Polyamine-transporting ATPase 13A3 (Atp13a3) in Rattus norvegicus [A0A8I6ADK9]

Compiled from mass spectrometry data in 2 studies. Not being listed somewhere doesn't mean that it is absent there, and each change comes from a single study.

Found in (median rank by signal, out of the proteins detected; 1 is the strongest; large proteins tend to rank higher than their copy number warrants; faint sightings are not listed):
kidney tubules  rank 3200 of 5900 (1 study)
INS-1E cells  rank 6700 of 10000 (1 study)

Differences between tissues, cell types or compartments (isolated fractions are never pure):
tubules vs glomeruli, after ex vivo perifusion [Rattus norvegicus]: 28× higher (n=3)